# Chlorocebus sabaeus Rho guanine nucleotide exchange factor 5 (ARHGEF5)

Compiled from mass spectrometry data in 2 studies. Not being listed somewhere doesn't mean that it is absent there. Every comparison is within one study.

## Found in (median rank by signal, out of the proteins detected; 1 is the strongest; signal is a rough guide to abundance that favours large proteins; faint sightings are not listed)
- Vero E6 cells (Chlorocebus sabaeus with Severe acute respiratory syndrome coronavirus 2) | no. 3000 of 6100 (1 study)
- Vero E6 cells | no. 3000 of 6100 (1 study)
- COS-7 cells | no. 5000 of 7900 (1 study)